Membrane proteome of a Vibrio cholerae N16961 rssP (rhombosortase) mutant versus wild type

RssP, or rhombosortase, is a rhomboid intramembrane protease that cleaves the C-terminal GlyGly-CTERM motif of a small set of type II secreted proteins, including the serine proteases VesA and VesB. This processing lets them stay associated with the cell surface. Total membranes from an rssP::kan insertion mutant were compared with those of wild-type N16961, both grown overnight in LB broth.

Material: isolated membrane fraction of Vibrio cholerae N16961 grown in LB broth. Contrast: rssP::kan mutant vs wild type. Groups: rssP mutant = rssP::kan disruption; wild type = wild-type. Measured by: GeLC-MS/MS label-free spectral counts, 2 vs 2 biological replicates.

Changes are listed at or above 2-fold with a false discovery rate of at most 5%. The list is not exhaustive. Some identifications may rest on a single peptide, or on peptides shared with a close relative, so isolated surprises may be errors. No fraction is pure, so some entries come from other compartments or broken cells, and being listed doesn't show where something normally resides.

Of 2627 proteins compared, 4 were higher and 22 lower in “rssP mutant” than in “wild type”.

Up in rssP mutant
* VC_0930 – Hemolysin-related protein	43x, 2/2 agree
* VC_1888 – Hemolysin-related protein	11x, 2/2 agree
* dctP – C4-dicarboxylate-binding periplasmic protein DctP	6.1x, 2/2 agree

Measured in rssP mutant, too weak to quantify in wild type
* VC_1962 – Lipoprotein	2/2 replicates

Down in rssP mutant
* irgA – Iron-regulated outer membrane virulence protein	50x, 2/2 agree
* btuB – Vitamin B12 transporter BtuB	32x, 2/2 agree
* VC_A0137 – Glycerol-3-phosphate transporter	22x, 2/2 agree
* viuA – Ferric vibriobactin receptor ViuA	21x, 2/2 agree
* VC_A0803 – Serine protease, putative	19x, 2/2 agree
* VC_1854 – Porin, putative	17x, 2/2 agree
* VC_0972 – Porin, putative	14x, 2/2 agree
* VC_0910 – PTS system, trehalose-specific IIBC component	13x, 2/2 agree
* VC_1485 – DUF3466 family protein	13x, 2/2 agree
* VC_0964 – PTS system, glucose-specific IIA component	13x, 2/2 agree
* VC_A0576 – Heme transport protein HutA	8.9x, 2/2 agree
* volA – Lysophospholipase VolA	7.7x, 2/2 agree
* VC_A0738 – TraF protein	7x, 2/2 agree
* VC_1621 – Agglutination protein	6.5x, 2/2 agree
* VC_1898 – Methyl-accepting chemotaxis protein	3.9x, 2/2 agree
* VC_0018 – 16 kDa heat shock protein A	3.2x, 2/2 agree
* flaB – Flagellin B	2.7x, 2/2 agree
* flaC – Flagellin C	2.6x, 2/2 agree
* VC_1043 – Long-chain fatty acid transport protein	2.3x, 2/2 agree
* ompU – Outer membrane protein U	2.3x, 2/2 agree

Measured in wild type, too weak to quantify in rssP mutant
* VC_A0064 – TonB system receptor, putative	2/2 replicates
* VC_1821 – PTS system, fructose-specific IIBC component	2/2 replicates

Two GlyGly-CTERM proteins, the serine protease VesB (VC_A0803) and VC_1485, are strongly reduced in the mutant membranes, as expected if RssP processing is needed for their membrane association. Several TonB-dependent outer membrane receptors also fall sharply (IrgA, ViuA, HutA, BtuB, VC_A0064), as do putative porins. This suggests a broader disturbance of the cell envelope, or of iron-responsive expression, rather than direct RssP substrates. The fraction is a crude total membrane pellet, and two hemolysin-related proteins rise in the mutant.